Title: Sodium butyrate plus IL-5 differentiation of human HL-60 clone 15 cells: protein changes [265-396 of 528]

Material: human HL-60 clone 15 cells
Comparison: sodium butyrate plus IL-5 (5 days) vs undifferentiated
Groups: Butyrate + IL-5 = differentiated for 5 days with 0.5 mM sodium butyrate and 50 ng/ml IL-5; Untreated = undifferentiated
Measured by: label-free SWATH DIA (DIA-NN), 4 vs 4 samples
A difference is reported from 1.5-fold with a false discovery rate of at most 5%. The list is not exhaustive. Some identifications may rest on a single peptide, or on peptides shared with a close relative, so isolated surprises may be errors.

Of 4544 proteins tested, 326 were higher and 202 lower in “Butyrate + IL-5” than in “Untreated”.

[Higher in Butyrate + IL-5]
{"symbol": "ARHGAP18", "protein": "Rho GTPase-activating protein 18", "fold_change": "2×", "replicates_agreeing": "4/4", "q": 0.01}
{"symbol": "SERPINB2", "protein": "Plasminogen activator inhibitor 2", "fold_change": "2×", "replicates_agreeing": "4/4", "q": 0.04}
{"symbol": "YBX3/YBX1", "protein": "Y-box-binding protein 3", "fold_change": "2×", "replicates_agreeing": "4/4", "q": 0.001}
{"symbol": "PREX1", "protein": "Phosphatidylinositol 3,4,5-trisphosphate-dependent Rac exchanger 1 protein", "fold_change": "2×", "replicates_agreeing": "4/4", "q": 0.008}
{"symbol": "IQGAP2", "protein": "Ras GTPase-activating-like protein IQGAP2", "fold_change": "2×", "replicates_agreeing": "4/4", "q": 0.003}
{"symbol": "FBP2", "protein": "Fructose-1,6-bisphosphatase isozyme 2", "fold_change": "2×", "replicates_agreeing": "4/4", "q": 0.02}
{"symbol": "DBI", "protein": "Acyl-CoA-binding protein", "fold_change": "2×", "replicates_agreeing": "4/4", "q": 0.009}
{"symbol": "ARPP19", "protein": "cAMP-regulated phosphoprotein 19", "fold_change": "2×", "replicates_agreeing": "4/4", "q": 0.03}
{"symbol": "TXNIP", "protein": "Thioredoxin-interacting protein", "fold_change": "2×", "replicates_agreeing": "4/4", "q": 0.009}
{"symbol": "HLA-C", "protein": "HLA class I histocompatibility antigen, C alpha chain", "fold_change": "1.9×", "replicates_agreeing": "4/4", "q": 0.002}
{"symbol": "RAC2/RAC3/RAC1", "protein": "Ras-related C3 botulinum toxin substrate 2", "fold_change": "1.9×", "replicates_agreeing": "4/4", "q": 0.001}
{"symbol": "GATD1", "protein": "Glutamine amidotransferase-like class 1 domain-containing protein 1", "fold_change": "1.9×", "replicates_agreeing": "4/4", "q": 0.01}
{"symbol": "FCGR2A", "protein": "Low affinity immunoglobulin gamma Fc region receptor II-a", "fold_change": "1.9×", "replicates_agreeing": "4/4", "q": 0.01}
{"symbol": "SLC44A1", "protein": "Choline transporter-like protein 1", "fold_change": "1.9×", "replicates_agreeing": "4/4", "q": 0.01}
{"symbol": "EVL", "protein": "Ena/VASP-like protein", "fold_change": "1.9×", "replicates_agreeing": "4/4", "q": 0.05}
{"symbol": "HPCAL1", "protein": "Hippocalcin-like protein 1", "fold_change": "1.9×", "replicates_agreeing": "4/4", "q": 0.004}
{"symbol": "BLVRB", "protein": "Flavin reductase (NADPH)", "fold_change": "1.9×", "replicates_agreeing": "4/4", "q": 0.002}
{"symbol": "SASH3", "protein": "SAM and SH3 domain-containing protein 3", "fold_change": "1.9×", "replicates_agreeing": "4/4", "q": 0.008}
{"symbol": "DTD1", "protein": "D-aminoacyl-tRNA deacylase 1", "fold_change": "1.9×", "replicates_agreeing": "4/4", "q": 0.05}
{"symbol": "GNB2", "protein": "Guanine nucleotide-binding protein G(I)/G(S)/G(T) subunit beta-2", "fold_change": "1.9×", "replicates_agreeing": "4/4", "q": 0.01}
{"symbol": "PLBD2", "protein": "Putative phospholipase B-like 2", "fold_change": "1.9×", "replicates_agreeing": "4/4", "q": 0.002}
{"symbol": "EZR/MSN/RDX", "protein": "Ezrin", "fold_change": "1.9×", "replicates_agreeing": "4/4", "q": 0.001}
{"symbol": "LCP1", "protein": "Plastin-2", "fold_change": "1.9×", "replicates_agreeing": "4/4", "q": 0.006}
{"symbol": "FBP1", "protein": "Fructose-1,6-bisphosphatase 1", "fold_change": "1.9×", "replicates_agreeing": "4/4", "q": 0.006}
{"symbol": "RAB8B", "protein": "Ras-related protein Rab-8B", "fold_change": "1.9×", "replicates_agreeing": "4/4", "q": 0.003}
{"symbol": "VKORC1", "protein": "Vitamin K epoxide reductase complex subunit 1", "fold_change": "1.9×", "replicates_agreeing": "4/4", "q": 0.02}
{"symbol": "SORL1", "protein": "Sortilin-related receptor", "fold_change": "1.9×", "replicates_agreeing": "4/4", "q": 0.008}
{"symbol": "HIBADH", "protein": "3-hydroxyisobutyrate dehydrogenase, mitochondrial", "fold_change": "1.9×", "replicates_agreeing": "4/4", "q": 0.004}
{"symbol": "MICAL1", "protein": "[F-actin]-monooxygenase MICAL1", "fold_change": "1.9×", "replicates_agreeing": "4/4", "q": 0.02}
{"symbol": "PBXIP1", "protein": "Pre-B-cell leukemia transcription factor-interacting protein 1", "fold_change": "1.9×", "replicates_agreeing": "4/4", "q": 0.003}
{"symbol": "ARL8A/ARL8B", "protein": "ADP-ribosylation factor-like protein 8A", "fold_change": "1.9×", "replicates_agreeing": "4/4", "q": 0.002}
{"symbol": "ANXA6", "protein": "Annexin A6", "fold_change": "1.9×", "replicates_agreeing": "4/4", "q": 0.01}
{"symbol": "NHERF1", "protein": "Na(+)/H(+) exchange regulatory cofactor NHE-RF1", "fold_change": "1.9×", "replicates_agreeing": "4/4", "q": 0.002}
{"symbol": "EML2", "protein": "Echinoderm microtubule-associated protein-like 2", "fold_change": "1.8×", "replicates_agreeing": "4/4", "q": 0.007}
{"symbol": "RAB37", "protein": "Ras-related protein Rab-37", "fold_change": "1.8×", "replicates_agreeing": "4/4", "q": 0.02}
{"symbol": "PLEKHO2", "protein": "Pleckstrin homology domain-containing family O member 2", "fold_change": "1.8×", "replicates_agreeing": "4/4", "q": 0.009}
{"symbol": "AHSG", "protein": "Alpha-2-HS-glycoprotein", "fold_change": "1.8×", "replicates_agreeing": "3/3", "q": 0.05}
{"symbol": "ZYX", "protein": "Zyxin", "fold_change": "1.8×", "replicates_agreeing": "4/4", "q": 0.007}
{"symbol": "ARAP1", "protein": "Arf-GAP with Rho-GAP domain, ANK repeat and PH domain-containing protein 1", "fold_change": "1.8×", "replicates_agreeing": "4/4", "q": 0.002}
{"symbol": "H6PD", "protein": "GDH/6PGL endoplasmic bifunctional protein", "fold_change": "1.8×", "replicates_agreeing": "4/4", "q": 0.03}
{"symbol": "HNRNPA1", "protein": "Heterogeneous nuclear ribonucleoprotein A1", "fold_change": "1.8×", "replicates_agreeing": "4/4", "q": 0.003}
{"symbol": "LIMA1", "protein": "LIM domain and actin-binding protein 1", "fold_change": "1.8×", "replicates_agreeing": "4/4", "q": 0.03}
{"symbol": "FLOT1", "protein": "Flotillin-1", "fold_change": "1.8×", "replicates_agreeing": "4/4", "q": 0.02}
{"symbol": "PLD1", "protein": "Phospholipase D1", "fold_change": "1.8×", "replicates_agreeing": "4/4", "q": 0.01}
{"symbol": "STK17B", "protein": "Serine/threonine-protein kinase 17B", "fold_change": "1.8×", "replicates_agreeing": "4/4", "q": 0.003}
{"symbol": "RPL31", "protein": "Large ribosomal subunit protein eL31", "fold_change": "1.8×", "replicates_agreeing": "4/4", "q": 0.003}
{"symbol": "MTPN", "protein": "Myotrophin", "fold_change": "1.8×", "replicates_agreeing": "4/4", "q": 0.009}
{"symbol": "TUBB4B", "protein": "Tubulin beta-4B chain", "fold_change": "1.8×", "replicates_agreeing": "4/4", "q": 0.0009}
{"symbol": "PLS1", "protein": "Plastin-1", "fold_change": "1.8×", "replicates_agreeing": "4/4", "q": 0.02}
{"symbol": "ARPC1A", "protein": "Actin-related protein 2/3 complex subunit 1A", "fold_change": "1.8×", "replicates_agreeing": "4/4", "q": 0.002}
{"symbol": "PLGRKT", "protein": "Plasminogen receptor (KT)", "fold_change": "1.8×", "replicates_agreeing": "4/4", "q": 0.03}
{"symbol": "PTGR1", "protein": "Prostaglandin reductase 1", "fold_change": "1.8×", "replicates_agreeing": "4/4", "q": 0.03}
{"symbol": "CRLF3", "protein": "Cytokine receptor-like factor 3", "fold_change": "1.8×", "replicates_agreeing": "4/4", "q": 0.01}
{"symbol": "PLCB2", "protein": "1-phosphatidylinositol 4,5-bisphosphate phosphodiesterase beta-2", "fold_change": "1.8×", "replicates_agreeing": "4/4", "q": 0.02}
{"symbol": "ARL8B", "protein": "ADP-ribosylation factor-like protein 8B", "fold_change": "1.8×", "replicates_agreeing": "4/4", "q": 0.003}
{"symbol": "HNRNPA3", "protein": "Heterogeneous nuclear ribonucleoprotein A3", "fold_change": "1.8×", "replicates_agreeing": "4/4", "q": 0.009}
{"symbol": "CCS", "protein": "Copper chaperone for superoxide dismutase", "fold_change": "1.8×", "replicates_agreeing": "4/4", "q": 0.009}
{"symbol": "CFL1", "protein": "Cofilin-1", "fold_change": "1.8×", "replicates_agreeing": "4/4", "q": 0.003}
{"symbol": "GORASP2", "protein": "Golgi reassembly-stacking protein 2", "fold_change": "1.8×", "replicates_agreeing": "4/4", "q": 0.004}
{"symbol": "ARHGAP25", "protein": "Rho GTPase-activating protein 25", "fold_change": "1.7×", "replicates_agreeing": "4/4", "q": 0.008}
{"symbol": "PSAP", "protein": "Prosaposin", "fold_change": "1.7×", "replicates_agreeing": "4/4", "q": 0.004}
{"symbol": "TLE3", "protein": "Transducin-like enhancer protein 3", "fold_change": "1.7×", "replicates_agreeing": "4/4", "q": 0.004}
{"symbol": "GUK1", "protein": "Guanylate kinase", "fold_change": "1.7×", "replicates_agreeing": "4/4", "q": 0.04}
{"symbol": "ATP6V1B2", "protein": "V-type proton ATPase subunit B, brain isoform", "fold_change": "1.7×", "replicates_agreeing": "4/4", "q": 0.003}
{"symbol": "CTSZ", "protein": "Cathepsin Z", "fold_change": "1.7×", "replicates_agreeing": "4/4", "q": 0.006}
{"symbol": "CAPZA1", "protein": "F-actin-capping protein subunit alpha-1", "fold_change": "1.7×", "replicates_agreeing": "4/4", "q": 0.003}

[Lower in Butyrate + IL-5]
{"symbol": "ANXA3", "description": "Annexin A3", "fold_change": "1.7×", "replicates_agreeing": "4/4", "q": 0.003}
{"symbol": "PPP4R3B/PPP4R3A", "description": "Serine/threonine-protein phosphatase 4 regulatory subunit 3B", "fold_change": "1.7×", "replicates_agreeing": "4/4", "q": 0.04}
{"symbol": "BYSL", "description": "Bystin", "fold_change": "1.7×", "replicates_agreeing": "4/4", "q": 0.03}
{"symbol": "DHX37", "description": "Probable ATP-dependent RNA helicase DHX37", "fold_change": "1.7×", "replicates_agreeing": "4/4", "q": 0.04}
{"symbol": "MAD2L1", "description": "Mitotic spindle assembly checkpoint protein MAD2A", "fold_change": "1.7×", "replicates_agreeing": "4/4", "q": 0.003}
{"symbol": "CMSS1", "description": "Protein CMSS1", "fold_change": "1.7×", "replicates_agreeing": "4/4", "q": 0.01}
{"symbol": "FAM136A", "description": "Protein FAM136A", "fold_change": "1.7×", "replicates_agreeing": "4/4", "q": 0.009}
{"symbol": "RRM1", "description": "Ribonucleoside-diphosphate reductase large subunit", "fold_change": "1.7×", "replicates_agreeing": "4/4", "q": 0.007}
{"symbol": "POLR1E", "description": "DNA-directed RNA polymerase I subunit RPA49", "fold_change": "1.7×", "replicates_agreeing": "4/4", "q": 0.009}
{"symbol": "CEBPZ", "description": "CCAAT/enhancer-binding protein zeta", "fold_change": "1.7×", "replicates_agreeing": "4/4", "q": 0.01}
{"symbol": "NOC3L", "description": "Nucleolar complex protein 3 homolog", "fold_change": "1.7×", "replicates_agreeing": "4/4", "q": 0.04}
{"symbol": "DCUN1D5", "description": "DCN1-like protein 5", "fold_change": "1.7×", "replicates_agreeing": "4/4", "q": 0.008}
{"symbol": "NOB1", "description": "RNA-binding protein NOB1", "fold_change": "1.7×", "replicates_agreeing": "4/4", "q": 0.03}
{"symbol": "PES1", "description": "Pescadillo homolog", "fold_change": "1.7×", "replicates_agreeing": "4/4", "q": 0.008}
{"symbol": "SRM", "description": "Spermidine synthase", "fold_change": "1.6×", "replicates_agreeing": "4/4", "q": 0.002}
{"symbol": "DUS3L", "description": "tRNA-dihydrouridine(47) synthase [NAD(P)(+)]-like", "fold_change": "1.6×", "replicates_agreeing": "4/4", "q": 0.02}
{"symbol": "PUM3", "description": "Pumilio homolog 3", "fold_change": "1.6×", "replicates_agreeing": "4/4", "q": 0.01}
{"symbol": "MSH2", "description": "DNA mismatch repair protein Msh2", "fold_change": "1.6×", "replicates_agreeing": "4/4", "q": 0.009}
{"symbol": "WDR36", "description": "WD repeat-containing protein 36", "fold_change": "1.6×", "replicates_agreeing": "4/4", "q": 0.02}
{"symbol": "DDX18", "description": "ATP-dependent RNA helicase DDX18", "fold_change": "1.6×", "replicates_agreeing": "4/4", "q": 0.009}
{"symbol": "MEPCE", "description": "7SK snRNA methylphosphate capping enzyme", "fold_change": "1.6×", "replicates_agreeing": "4/4", "q": 0.009}
{"symbol": "NIFK", "description": "MKI67 FHA domain-interacting nucleolar phosphoprotein", "fold_change": "1.6×", "replicates_agreeing": "4/4", "q": 0.01}
{"symbol": "RPRD1A", "description": "Regulation of nuclear pre-mRNA domain-containing protein 1A", "fold_change": "1.6×", "replicates_agreeing": "4/4", "q": 0.01}
{"symbol": "CHD1L", "description": "Chromodomain-helicase-DNA-binding protein 1-like", "fold_change": "1.6×", "replicates_agreeing": "4/4", "q": 0.009}
{"symbol": "MSH6", "description": "DNA mismatch repair protein Msh6", "fold_change": "1.6×", "replicates_agreeing": "4/4", "q": 0.02}
{"symbol": "CKAP2", "description": "Cytoskeleton-associated protein 2", "fold_change": "1.6×", "replicates_agreeing": "4/4", "q": 0.02}
{"symbol": "RRP12", "description": "RRP12-like protein", "fold_change": "1.6×", "replicates_agreeing": "4/4", "q": 0.008}
{"symbol": "SMARCC1", "description": "SWI/SNF complex subunit SMARCC1", "fold_change": "1.6×", "replicates_agreeing": "4/4", "q": 0.01}
{"symbol": "LDLR", "description": "Low-density lipoprotein receptor", "fold_change": "1.6×", "replicates_agreeing": "4/4", "q": 0.03}
{"symbol": "LGALS9", "description": "Galectin-9", "fold_change": "1.6×", "replicates_agreeing": "4/4", "q": 0.003}
{"symbol": "CEACAM6", "description": "Cell adhesion molecule CEACAM6", "fold_change": "1.6×", "replicates_agreeing": "4/4", "q": 0.008}
{"symbol": "QTRT1", "description": "Queuine tRNA-ribosyltransferase catalytic subunit 1", "fold_change": "1.6×", "replicates_agreeing": "4/4", "q": 0.008}
{"symbol": "ARHGEF18", "description": "Rho guanine nucleotide exchange factor 18", "fold_change": "1.6×", "replicates_agreeing": "4/4", "q": 0.01}
{"symbol": "ZNRD2", "description": "Protein ZNRD2", "fold_change": "1.6×", "replicates_agreeing": "4/4", "q": 0.02}
{"symbol": "NIPSNAP3A", "description": "Protein NipSnap homolog 3A", "fold_change": "1.6×", "replicates_agreeing": "4/4", "q": 0.003}
{"symbol": "UBE2S", "description": "Ubiquitin-conjugating enzyme E2 S", "fold_change": "1.6×", "replicates_agreeing": "4/4", "q": 0.02}
{"symbol": "MGST1", "description": "Microsomal glutathione S-transferase 1", "fold_change": "1.6×", "replicates_agreeing": "4/4", "q": 0.02}
{"symbol": "WDR3", "description": "WD repeat-containing protein 3", "fold_change": "1.6×", "replicates_agreeing": "4/4", "q": 0.02}
{"symbol": "TMEM97", "description": "Sigma intracellular receptor 2", "fold_change": "1.6×", "replicates_agreeing": "4/4", "q": 0.02}
{"symbol": "CUL1", "description": "Cullin-1", "fold_change": "1.6×", "replicates_agreeing": "4/4", "q": 0.01}
{"symbol": "ATXN10", "description": "Ataxin-10", "fold_change": "1.6×", "replicates_agreeing": "4/4", "q": 0.004}
{"symbol": "UBTF", "description": "Nucleolar transcription factor 1", "fold_change": "1.6×", "replicates_agreeing": "4/4", "q": 0.003}
{"symbol": "GEMIN5", "description": "Gem-associated protein 5", "fold_change": "1.6×", "replicates_agreeing": "4/4", "q": 0.03}
{"symbol": "ACACA", "description": "Acetyl-CoA carboxylase 1", "fold_change": "1.6×", "replicates_agreeing": "4/4", "q": 0.02}
{"symbol": "GRAMD4", "description": "GRAM domain-containing protein 4", "fold_change": "1.6×", "replicates_agreeing": "4/4", "q": 0.04}
{"symbol": "MRTO4", "description": "mRNA turnover protein 4 homolog", "fold_change": "1.6×", "replicates_agreeing": "4/4", "q": 0.003}
{"symbol": "BOP1", "description": "Ribosome biogenesis protein BOP1", "fold_change": "1.6×", "replicates_agreeing": "4/4", "q": 0.02}
{"symbol": "YARS2", "description": "Tyrosine--tRNA ligase, mitochondrial", "fold_change": "1.6×", "replicates_agreeing": "4/4", "q": 0.04}
{"symbol": "SIGMAR1", "description": "Sigma non-opioid intracellular receptor 1", "fold_change": "1.6×", "replicates_agreeing": "4/4", "q": 0.02}
{"symbol": "RRP1", "description": "Ribosomal RNA processing protein 1 homolog A", "fold_change": "1.6×", "replicates_agreeing": "4/4", "q": 0.009}
{"symbol": "NIP7", "description": "60S ribosome subunit biogenesis protein NIP7 homolog", "fold_change": "1.5×", "replicates_agreeing": "4/4", "q": 0.03}
{"symbol": "HSD17B7", "description": "3-keto-steroid reductase/17-beta-hydroxysteroid dehydrogenase 7", "fold_change": "1.5×", "replicates_agreeing": "4/4", "q": 0.02}
{"symbol": "MEMO1", "description": "Protein MEMO1", "fold_change": "1.5×", "replicates_agreeing": "4/4", "q": 0.03}
{"symbol": "FUNDC2", "description": "FUN14 domain-containing protein 2", "fold_change": "1.5×", "replicates_agreeing": "4/4", "q": 0.03}
{"symbol": "SMC4", "description": "Structural maintenance of chromosomes protein 4", "fold_change": "1.5×", "replicates_agreeing": "4/4", "q": 0.02}
{"symbol": "VRK3", "description": "Serine/threonine-protein kinase VRK3", "fold_change": "1.5×", "replicates_agreeing": "4/4", "q": 0.04}
{"symbol": "CNOT10", "description": "CCR4-NOT transcription complex subunit 10", "fold_change": "1.5×", "replicates_agreeing": "4/4", "q": 0.05}
{"symbol": "MDN1", "description": "Midasin", "fold_change": "1.5×", "replicates_agreeing": "4/4", "q": 0.02}
{"symbol": "TIMM44", "description": "Mitochondrial import inner membrane translocase subunit TIM44", "fold_change": "1.5×", "replicates_agreeing": "4/4", "q": 0.005}
{"symbol": "HGH1", "description": "Protein HGH1 homolog", "fold_change": "1.5×", "replicates_agreeing": "4/4", "q": 0.02}
{"symbol": "HEATR1", "description": "HEAT repeat-containing protein 1", "fold_change": "1.5×", "replicates_agreeing": "4/4", "q": 0.04}
{"symbol": "POLR3A", "description": "DNA-directed RNA polymerase III subunit RPC1", "fold_change": "1.5×", "replicates_agreeing": "4/4", "q": 0.03}
{"symbol": "TOMM34", "description": "Mitochondrial import receptor subunit TOM34", "fold_change": "1.5×", "replicates_agreeing": "4/4", "q": 0.02}
{"symbol": "MGAT2", "description": "Alpha-1,6-mannosyl-glycoprotein 2-beta-N-acetylglucosaminyltransferase", "fold_change": "1.5×", "replicates_agreeing": "4/4", "q": 0.04}
{"symbol": "POLE3", "description": "DNA polymerase epsilon subunit 3", "fold_change": "1.5×", "replicates_agreeing": "4/4", "q": 0.01}
{"symbol": "RBM7", "description": "RNA-binding protein 7", "fold_change": "1.5×", "replicates_agreeing": "4/4", "q": 0.05}